Mus musculus Prkab1 – 5'-AMP-activated protein kinase subunit beta-1 [Q9R078]

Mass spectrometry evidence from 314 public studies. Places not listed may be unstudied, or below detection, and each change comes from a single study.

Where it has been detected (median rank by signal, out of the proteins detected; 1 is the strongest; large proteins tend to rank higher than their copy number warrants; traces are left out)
- γδT17 cells; rank 1300 of 6100 (1 study)
- spinal cord stem cell cultures; rank 1400 of 7700 (1 study)
- blood myeloid cells; rank 1500 of 6000 (1 study)
- renal proximal tubule cells; rank 930 of 2000 (1 study)
- CLU177 cells; rank 1300 of 4100 (1 study)
- podocytes; rank 1900 of 7400 (1 study)
- Hoxb8-derived neutrophils; rank 1400 of 3900 (1 study)
- primary myoblasts; rank 1700 of 6000 (1 study)
- cancer-associated fibroblasts; rank 1700 of 5500 (1 study)
- Hepa 1-6 cells; rank 1800 of 6100 (2 studies, 1400 to 2200)
- natural killer cells; rank 1600 of 4600 (2 studies, 1500 to 1700)
- colon; rank 2100 of 7500 (5 studies, 2000 to 2900)
- hepatoma cells; rank 2300 of 8600 (1 study)
- MIN6 cells; rank 2300 of 8300 (1 study)
- pancreatic cancer cells; rank 2200 of 7100 (1 study)
- bone marrow neutrophils; rank 1700 of 4100 (2 studies, 1300 to 2100)
- small cell lung cancer cells; rank 2100 of 5700 (1 study)
- oocytes and preimplantation embryos; rank 1400 of 2600 (1 study)
- AML12 cells; rank 1800 of 4100 (3 studies, 1600 to 2600)
- spleen; rank 2500 of 7800 (8 studies, middle half 2100 to 2700)
- embryo head; rank 2400 of 7400 (1 study)
- reticulocytes; rank 1300 of 2000 (1 study)
- adipose tissue; rank 2300 of 6500 (1 study)
- lung neutrophils; rank 1800 of 4000 (2 studies, 1800 to 1900)
- peritoneal macrophages; rank 2400 of 6800 (1 study)
- iKras PDAC cells; rank 2100 of 5100 (1 study)
- bEnd.3 cells; rank 2100 of 5300 (2 studies, 1800 to 2500)
- neural progenitor cells; rank 2400 of 6300 (1 study)
- full-grown oocytes; rank 1800 of 3400 (1 study)
- Hoxb8-derived macrophages; rank 2200 of 5100 (2 studies, 2100 to 2300)
- cultured microglia; rank 2600 of 7000 (1 study)
- intestinal epithelial cells; rank 2600 of 7300 (1 study)
- 8-cell embryo; rank 1600 of 2400 (1 study)
- proximal colon; rank 2500 of 5900 (1 study)
- glomeruli; rank 3200 of 9700 (1 study)
- preCFU-E bone marrow progenitors; rank 2200 of 4400 (1 study)
- jejunum; rank 2800 of 7600 (2 studies, 2500 to 3200)
- brown adipose tissue; rank 2400 of 5300 (7 studies, 1500 to 3500)
- colon epithelial cells; rank 2500 of 5800 (4 studies, 1500 to 2800)
- 2-cell embryo; rank 1500 of 2200 (1 study)
- MII oocytes; rank 1600 of 2300 (1 study)
- leukemia stem cells; rank 2500 of 6100 (2 studies, 2300 to 2800)
- embryonic fibroblasts; rank 2600 of 6400 (19 studies, middle half 2300 to 3200)
- blood progenitor cells; rank 3000 of 8300 (1 study)
- 1-cell embryo; rank 1600 of 2500 (1 study)
- distal colon; rank 2600 of 6000 (1 study)
- heart left ventricle; rank 2100 of 3900 (2 studies, 1800 to 2400)
- morula; rank 1900 of 3300 (1 study)
- CD8+ T cells; rank 2800 of 6800 (10 studies, middle half 2400 to 3400)
- ileum; rank 2600 of 6100 (1 study)
- intestinal organoids; rank 2200 of 4400 (2 studies, 1800 to 2600)
- large intestine; rank 2900 of 7300 (1 study)
- spleen T cells; rank 2000 of 3300 (1 study)
- naive CD8+ T cells; rank 2200 of 4300 (1 study)
- forebrain; rank 3000 of 7600 (1 study)
- bone marrow; rank 2700 of 6200 (3 studies, 1700 to 3200)
- liver; rank 2600 of 5400 (50 studies, middle half 2200 to 3000)
- cecum; rank 2300 of 4200 (1 study)
- femur; rank 2800 of 6200 (1 study)
- heart; rank 2500 of 4800 (16 studies, middle half 2200 to 2800)
- Th2 cells; rank 3000 of 7200 (2 studies, 1900 to 4100)
- preosteoclasts; rank 2700 of 5600 (1 study)
- liver sinusoidal endothelial cells; rank 2900 of 6500 (1 study)
- blastocyst; rank 2400 of 4300 (2 studies, 2100 to 2600)
- spinal cord neural stem cells; rank 2700 of 5400 (1 study)
- muscle stem cells; rank 2800 of 5900 (2 studies, 2800 to 2900)
- T-cell blasts; rank 2400 of 4100 (1 study)
- C2C12 cells; rank 3200 of 7200 (1 study)
- bone marrow-derived macrophages; rank 3000 of 6300 (5 studies, 2200 to 4500)
- LLC cells; rank 2800 of 5500 (1 study)
- skeletal muscle; rank 3000 of 6100 (2 studies, 2000 to 3900)
- microglia; rank 3100 of 6700 (6 studies, 2200 to 4300)
- preMegE bone marrow progenitors; rank 2500 of 4200 (1 study)
- CD4+ T cells; rank 3100 of 6600 (6 studies, 1400 to 3900)
- fibroblasts; rank 3100 of 6400 (2 studies, 2100 to 4100)
- epididymal white adipose tissue; rank 3000 of 6200 (3 studies, 2400 to 4500)
- pancreatic islets; rank 3300 of 7200 (4 studies, 2600 to 3600)
- synovial fluid cells; rank 2200 of 3100 (1 study)
- hepatocytes; rank 2800 of 5300 (4 studies, 1200 to 3600)
- bone marrow-derived dendritic cells; rank 2200 of 3200 (1 study)
- Hoxb8 progenitor cells; rank 2700 of 4800 (1 study)
- pelvis; rank 3100 of 6100 (1 study)
- small intestine; rank 3100 of 6000 (2 studies, 3000 to 3200)
- IMG microglial cells; rank 3500 of 7700 (2 studies, 3000 to 4100)
- embryonic stem cells; rank 3400 of 7200 (7 studies, 2300 to 5300)
- kidney glomerulus; rank 3800 of 8800 (1 study)
- kidney; rank 3100 of 5900 (16 studies, middle half 2900 to 3300)
- B cells; rank 3400 of 6800 (2 studies, 2900 to 3800)
- activated B cells; rank 3600 of 7800 (2 studies, 3000 to 4200)
- right ventricle; rank 2900 of 5000 (2 studies, 2300 to 3500)
- neuroblastoma tumor; rank 3800 of 8200 (2 studies, 2700 to 4800)
- BV-2 cells; rank 3500 of 7100 (2 studies, 3400 to 3600)
- lung; rank 3300 of 6300 (11 studies, middle half 2300 to 3500)
- lineage-negative bone marrow cells; rank 2600 of 4000 (1 study)
- spinal cord macrophages; rank 3800 of 8400 (1 study)
- reprogrammed hepatocytes; rank 2600 of 3800 (1 study)
- primary hepatocytes; rank 3000 of 4900 (2 studies, 2700 to 3200)
- liver-recruited macrophages; rank 2900 of 4600 (1 study)
- NIH-3T3 cells; rank 3300 of 6200 (4 studies, 1900 to 3800)
- peritoneal exudate cells; rank 2900 of 4700 (1 study)
- T cells; rank 3500 of 6800 (2 studies, 3400 to 3500)
- MutuDC cells; rank 3400 of 6400 (1 study)
- colon epithelium (Mus musculus with Citrobacter rodentium); rank 3400 of 6300 (1 study)
- intestine; rank 3800 of 7800 (2 studies, 3700 to 3800)
- aorta; rank 2800 of 4200 (2 studies, 2300 to 3200)
- forearm bone; rank 3400 of 6400 (1 study)
- neural stem cells; rank 3500 of 6500 (2 studies, 2800 to 4200)
- left ventricle; rank 3000 of 4900 (4 studies, 2600 to 3200)
- calvarial osteoblasts; rank 3000 of 4800 (1 study)
- B16 cells; rank 3300 of 5600 (1 study)
- lung fibroblasts; rank 3700 of 7100 (1 study)
- immortalized macrophages; rank 3100 of 4900 (1 study)
- glomerular endothelial cells; rank 2800 of 4000 (1 study)
- hematopoietic progenitor cells; rank 3600 of 6600 (1 study)
- retina; rank 3500 of 6100 (3 studies, 2900 to 4900)
- pancreatic epithelial cells; rank 3300 of 5400 (1 study)
- marginal zone B cells; rank 3100 of 4900 (1 study)
- splenic marginal zone B cells; rank 3100 of 4900 (1 study)
- dorsal root ganglion; rank 4200 of 8800 (2 studies, 3500 to 4900)
- B16-F10 cells; rank 3900 of 7400 (1 study)
- activated splenocytes; rank 3200 of 5000 (1 study)
- ML-1 cells; rank 3800 of 7000 (1 study)
- cortical neurons; rank 3500 of 6000 (3 studies, 3300 to 3600)
- spleen B cells; rank 3500 of 5900 (2 studies, 3200 to 3900)
- left atrium; rank 3400 of 5500 (1 study)
- kidney tubules; rank 3600 of 6100 (2 studies)
- bone marrow inflammatory monocytes; rank 3800 of 6700 (1 study)
- AML cells; rank 3500 of 5600 (1 study)
- pluripotent stem cells; rank 3900 of 7000 (1 study)
- glomerulus; rank 4000 of 7400 (2 studies, 3800 to 4300)
- pancreatic cancer organoids; rank 3400 of 5100 (1 study)
- gonadal white adipocytes; rank 4100 of 7600 (1 study)
- hippocampus; rank 3400 of 5300 (2 studies, 2600 to 4300)
- right atrium; rank 3500 of 5500 (2 studies, 3300 to 3800)
- ovary; rank 3700 of 5900 (1 study)
- pericytes; rank 3400 of 5000 (1 study)
- tenocytes; rank 3800 of 6200 (1 study)
- gonadal adipose tissue; rank 3900 of 6400 (1 study)
- thymus; rank 4400 of 7900 (2 studies, 4000 to 4800)
- visceral adipose tissue; rank 4600 of 8700 (1 study)
- brain; rank 4200 of 7200 (12 studies, middle half 3400 to 5100)
- LM3 cells; rank 3800 of 5800 (1 study)
- stomach; rank 4400 of 7700 (3 studies, 3800 to 4700)
- skin fibroblasts; rank 3700 of 5400 (1 study)
- cytotoxic T cells; rank 4100 of 6700 (4 studies, 3400 to 4300)
- somites; rank 4400 of 7500 (1 study)
- subcutaneous adipose tissue; rank 4700 of 8700 (1 study)
- brain endothelial cells; rank 4100 of 6400 (2 studies, 3800 to 4300)
- anterior presomitic mesoderm; rank 4400 of 7500 (1 study)
- cerebral cortex; rank 4300 of 7000 (3 studies, 4200 to 4800)
- thoracic aorta; rank 4600 of 7900 (1 study)
- lung tumor; rank 3900 of 5500 (1 study)
- subcutaneous white adipose tissue; rank 4400 of 7100 (2 studies, 4100 to 4700)
- splenic red pulp macrophages; rank 4200 of 6400 (1 study)
- thalamus; rank 4900 of 8800 (1 study)
- mast cells; rank 4300 of 6600 (1 study)
- prefrontal cortex; rank 4300 of 6200 (1 study)
- cardiac outflow tract; rank 4400 of 6200 (1 study)
- paw skin; rank 4600 of 6900 (2 studies, 4500 to 4700)
- primary neurons; rank 5400 of 9200 (1 study)
- cerebellum; rank 4700 of 6900 (3 studies, 4000 to 4800)
- mammary xenograft tumor (Homo sapiens with Mus musculus); rank 5300 of 8100 (1 study)
- posterior presomitic mesoderm; rank 5100 of 7400 (1 study)

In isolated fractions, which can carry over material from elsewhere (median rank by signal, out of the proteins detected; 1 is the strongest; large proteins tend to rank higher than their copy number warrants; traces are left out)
- brain microvessels, microvascular fragments; rank 2200 of 9100 (1 study)

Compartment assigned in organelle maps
- nucleus; liver

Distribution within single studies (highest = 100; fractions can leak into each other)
- liver 100, kidney 73, brain 51
- skeletal muscle 100, spleen 83, bone marrow 77, large intestine 75, down to subcutaneous white adipose tissue 41
- dorsal root ganglion 100, paw skin 50, dorsal spinal cord 39
- fractions of neural stem cells: cytosol 100, whole 89, nucleus 37

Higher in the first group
- Myc knockout vs control [splenic follicular B cells from mice, sorted and activated in culture with anti-IgM and IL-4 for 24 h]: 1.8x (n=3)
- 96 h vs 0 h [mouse embryonic stem cell-derived gastruloids]: 1.6x (n=3)
- day 4 neutrophils vs day 0 progenitors, control cells [neutrophils differentiated from mouse Hoxb8 cells for 4 days vs mouse Hoxb8 cell-derived progenitors, before differentiation]: 3x (n=3)
- Foxn1 overexpression vs GFP control, both in normoxia [cultured mouse keratinocytes co-cultured with dermal fibroblasts]: 1.7x

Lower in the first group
- trametinib plus nintedanib (3 days) vs untreated [secreted proteins in concentrated culture supernatant of mouse 9091 pancreatic cancer cells]: 1.8x (n=3)
- anti-IgM + IL-4 (40 h) vs naive [B cells purified from lymph nodes of adult C57BL/6 mice]: 1.9x (n=3)
- CD3/CD28 stimulation for 48 h vs not stimulated, Foxk1 knockout [CD8+ T cells from wild-type mice]: 2x (n=4)
- wild-type C. rodentium-attached cells (6 dpi) vs uninfected [EpCAM+ colonic epithelial cells sorted from distal colon of C57BL/6 mice]: 1.5x (n=3)
- CRM12 C. rodentium-attached cells (6 dpi) vs uninfected [EpCAM+ colonic epithelial cells sorted from distal colon of C57BL/6 mice]: 1.5x (n=3)
- heterozygous Chchd10 mutant knock-in vs wild type [heart tissue of mice]: 1.5x (n=4)
- cold (5 °C) vs thermoneutral (30 °C), 3 weeks [liver of male C57BL/6J mice]: 1.6x (n=8)
- APP NL-G-F knock-in vs wild type, 12 months old [CD11b-positive microglia isolated from cerebrum of mice]: 1.8x (n=3)
- 4F mini-oocytes (day 21) vs in vivo fully grown oocytes [oocyte-like cells (mini-oocytes) induced in culture from mouse embryonic stem cells vs fully grown oocytes collected from ovaries of mice]: quantified only in In vivo oocytes (n=3)
- zygotene vs leptotene spermatocytes [sorted male germ cells from mouse testis]: 2x (n=3)

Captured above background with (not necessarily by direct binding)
- HA-IKZF1 wild-type pull-down vs control cells pull-down [anti-HA pull-downs from mouse B3 pre-B cells]: quantified only in IKZF1 wild type (n=3)
- AMPK-alpha pull-down vs normal IgG pull-down, after sham injury [immunoprecipitates from lysed sciatic dorsal root ganglia of adult mice]: 4.4x (n=2)
- AMPK-alpha pull-down vs normal IgG pull-down, after sciatic nerve axotomy [immunoprecipitates from lysed sciatic dorsal root ganglia of adult mice]: 6.1x (n=2)
- microcystin-LR beads vs empty beads, double knockout cells [microcystin-LR bead pull-downs from mouse embryonic fibroblasts]: 5.8x (n=3)
- BirA*-TRIP6 proximity labelling vs BirA* alone [streptavidin pull-downs of biotinylated proteins from mouse im-PSC-C2 pancreatic fibroblasts]: quantified only in TRIP6 bait (n=3)

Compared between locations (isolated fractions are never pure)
- dorsal spinal cord vs dorsal root ganglia [Mus musculus]: 2.4x lower (n=6)
- kidney vs brain [Mus musculus]: 1.4x higher (n=2)
- liver vs brain [Mus musculus]: 2x higher (n=2)
- nucleus vs whole cell input [mouse neural stem cells]: 2.4x lower (n=4)
- nucleus vs cytosol [mouse neural stem cells]: 2.7x lower (n=4)

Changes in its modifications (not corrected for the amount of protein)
- S108 phosphorylation (Q9R078): BCNU and auranofin (2 h) vs untreated, both stimulated with insulin [3T3-L1 adipocytes differentiated in culture from fibroblasts]: 1.5x lower (n=4)
- S108 phosphorylation (Q9R078): dexamethasone vs untreated, both insulin-stimulated [mouse 3T3-L1 adipocytes differentiated in culture]: 1.8x higher (n=4)
- S108 phosphorylation (Q9R078): antimycin A vs untreated, both insulin-stimulated [mouse 3T3-L1 adipocytes differentiated in culture]: 2.4x higher (n=4)
- S108 phosphorylation (Q9R078): dexamethasone vs untreated, both unstimulated [mouse 3T3-L1 adipocytes differentiated in culture]: 2.4x higher (n=4)
- S108 phosphorylation (Q9R078): antimycin A vs untreated, both unstimulated [mouse 3T3-L1 adipocytes differentiated in culture]: 3.5x higher (n=4)
- S108 phosphorylation (Q9R078): P301S (PS19) tauopathy model vs wild type [brain (anterior left hemisphere) of mice]: 1.6x lower (n=4)
- S108 phosphorylation (UID46038): 1 Gy X-rays vs unirradiated, 5 min after irradiation [mouse IB10 embryonic stem cells]: 1.9x higher (n=6)
- S108 phosphorylation (Q9R078): Fgfr2 lacking exon 18 overexpression vs GFP [mouse NMuMG mammary epithelial cells stably expressing the indicated construct]: 1.6x lower (n=4)
- S182 phosphorylation (Q9R078): 32 °C vs 37 °C, both in 350 mOsm/l medium [quiescent primary lung fibroblasts from mice, grown to confluence in culture]: 1.4x higher (n=2)
- Y261 phosphotyrosine (Q9R078): Fgfr2 lacking exon 18 vs full-length Fgfr2 [mouse NMuMG mammary epithelial cells stably expressing the indicated construct]: 2.5x lower (n=3)